**Mus musculus Myom1 – Myomesin-1**

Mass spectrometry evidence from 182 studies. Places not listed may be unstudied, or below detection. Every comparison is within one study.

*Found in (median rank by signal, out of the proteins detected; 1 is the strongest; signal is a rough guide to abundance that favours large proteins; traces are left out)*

diaphragm	#17 of 6100 (1 study)
muscle	#17 of 3500 (3 studies, 17 to 21)
rectus femoris muscle	#26 of 2700 (1 study)
triceps brachii muscle	#32 of 2000 (1 study)
skeletal muscle	#50 of 3200 (17 studies, middle half 21 to 68)
gastrocnemius muscle	#44 of 2300 (8 studies, middle half 39 to 49)
quadriceps muscle	#51 of 3100 (3 studies, 16 to 160)
skeletal muscle fibers	#38 of 1500 (3 studies, 27 to 62)
plantaris muscle	#20 of 300 (1 study)
muscle-tendon junction	#68 of 3400 (1 study)
heart left ventricle	#59 of 2500 (8 studies, middle half 39 to 110)
tibialis anterior muscle	#54 of 1900 (4 studies, 30 to 68)
left atrium	#100 of 5300 (2 studies, 41 to 160)
right atrium	#110 of 5500 (2 studies, 38 to 180)
heart	#96 of 3300 (38 studies, middle half 44 to 180)
soleus muscle	#100 of 2700 (9 studies, middle half 69 to 120)
left ventricle	#140 of 4600 (7 studies, 29 to 230)
right ventricle	#150 of 4800 (4 studies, 43 to 230)
tendon	#140 of 3600 (1 study)
heart infarct border zone	#130 of 2900 (1 study)
cardiomyocytes	#100 of 1600 (4 studies, 30 to 200)
cardiac outflow tract	#400 of 6200 (1 study)
back skin	#450 of 3600 (1 study)
ear dermis	#350 of 2000 (1 study)
urine	#360 of 2000 (1 study)
embryonic heart ventricle	#180 of 500 (1 study)
thoracic aorta	#1000 of 7900 (1 study)
back skin dermis	#640 of 1900 (1 study)
cortical GFP-negative cells	#1000 of 3900 (2 studies, 920 to 1100)
forepaw	#960 of 3500 (1 study)
C2C12 myotubes	#1100 of 4700 (2 studies, 830 to 1400)
brown adipose tissue	#1000 of 3800 (10 studies, middle half 710 to 1900)
aortic root	#880 of 2400 (1 study)
lung	#1900 of 6300 (11 studies, middle half 1400 to 2700)
skin	#1500 of 2600 (3 studies, 930 to 2200)
mammary xenograft tumor (Homo sapiens with Mus musculus)	#2700 of 8100 (1 study)
bone marrow	#1500 of 2600 (3 studies, 1200 to 1700)
pelvis	#2300 of 6100 (1 study)
subcutaneous white adipose tissue	#2400 of 6100 (3 studies, 1600 to 2900)
dorsal root ganglion	#2700 of 7500 (2 studies, 180 to 5300)
muscle stem cells	#2500 of 5900 (2 studies, 1700 to 3300)
liver	#2600 of 5800 (12 studies, middle half 1300 to 3800)
forearm bone	#2700 of 6400 (1 study)
sciatic nerve	#2800 of 6400 (5 studies, 340 to 4100)
femur	#2200 of 3700 (2 studies, 760 to 3700)
neuroblastoma tumor	#3400 of 8200 (2 studies, 1100 to 5700)
adipose tissue	#3300 of 6500 (1 study)
lineage-negative bone marrow cells	#2700 of 4000 (1 study)
colon (Mus musculus with Citrobacter rodentium)	#3100 of 4700 (1 study)
small intestine	#4000 of 6900 (1 study)
embryonic fibroblasts	#4500 of 7200 (2 studies, 4400 to 4600)

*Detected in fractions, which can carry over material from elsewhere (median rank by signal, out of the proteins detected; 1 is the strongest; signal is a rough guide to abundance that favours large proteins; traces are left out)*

heart, decellularized extracellular matrix	#12 of 2600 (1 study)
triceps brachii muscle, myofibrillar fraction	#8 of 460 (1 study)
heart, membranes	#29 of 4900 (1 study)
gastrocnemius muscle, soluble fraction	#35 of 4300 (1 study)
skeletal muscle, myofibrillar fraction	#20 of 1100 (1 study)
heart left ventricle, soluble fraction	#55 of 3800 (1 study)
skeletal muscle, insoluble fraction	#38 of 1800 (1 study)
skeletal muscle, integral membranes	#30 of 1100 (1 study)
skeletal muscle, cytosol	#36 of 1500 (1 study)
skeletal muscle, soluble fraction	#94 of 3100 (1 study)
brown adipose tissue, mitochondria	#300 of 4300 (1 study)
triceps brachii muscle, soluble fraction	#140 of 720 (1 study)
heart, mitochondria	#280 of 1900 (4 studies, 150 to 310)
heart, integral membranes	#300 of 1100 (1 study)
lung, nuclear extract	#1100 of 7400 (1 study)

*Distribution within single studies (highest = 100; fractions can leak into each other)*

skeletal muscle 100, heart 53, lung 35, kidney 30, down to cerebellum 22
skeletal muscle 100, muscle-tendon junction 97, tendon 35
skeletal muscle 100, heart 32, subcutaneous white adipose tissue 1, spleen 1, down to large intestine 1
paw skin 100, sciatic nerve 71

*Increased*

ERK inhibitor (24 h) vs DMSO, in primary myoblasts isolated from mouse gastrocnemius muscle and expanded in culture: 47-fold (n=3)
homozygous R349P desmin knock-in vs wild type, type IIa fibers, in laser-microdissected type IIa fibers of soleus and tibialis anterior muscle from mice: 3.2-fold (n=3)

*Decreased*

T-cadherin siRNA vs control siRNA, in C2C12 mouse myotubes: 1.7-fold (n=4)
COX10 knockout vs wild type, in gastrocnemius muscle of adult male mice: 2.6-fold (n=3)
Ssbp1 knockout vs control, in ultrapure mitochondria isolated from hearts of 17-week-old mice: 3.7-fold (n=5)
heterozygous Chchd10 mutant knock-in vs wild type, in heart tissue of mice: 1.5-fold (n=4)
cardiac-specific Cox10 knockout vs wild type, in heart of young mice: 1.3-fold (n=5)
Lrpprc knockout vs control at 7 weeks of age, in Percoll-purified mitochondria from hearts of mice: 3.3-fold (n=4)

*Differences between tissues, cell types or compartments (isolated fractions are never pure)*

heart vs skeletal muscle, in Mus musculus: 1.8-fold lower (n=4)
left atrium vs left ventricle, in heart tissue of mice: 2-fold lower (n=3)
right atrium vs right ventricle, in heart tissue of mice: 1.7-fold lower (n=3)
tendon vs central muscle, in soleus muscle of mice, dissected into parts: 2.9-fold lower (n=4)
tendon vs muscle-tendon junction, in soleus muscle of mice, dissected into parts: 2.8-fold lower (n=4)

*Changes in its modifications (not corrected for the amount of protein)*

S1036 phosphorylation (Q62234): enalapril and metoprolol vs saline, in sham-operated mice, in left ventricle tissue of adult mice: 2.7-fold lower (n=6)
S133 phosphorylation (Q62234): compound 258 (2 h) vs vehicle (2 h), in muscle bundles of mice: 2.5-fold higher (n=5)
S133 phosphorylation (Q62234): compound 258 (30 min) vs vehicle (30 min), in muscle bundles of mice: 1.9-fold higher (n=5)
S165 phosphorylation (Q62234): enalapril and metoprolol vs saline, in sham-operated mice, in left ventricle tissue of adult mice: 1.9-fold lower (n=6)
S863 phosphorylation (Q62234): ERRα knockout vs wild type, in hearts of 15-week-old male FVB mice: 11-fold lower (n=5)
S863 phosphorylation (Q62234): ErbB2 knock-in with ERRα knockout vs wild type, in hearts of 15-week-old male FVB mice: 9-fold lower (n=5)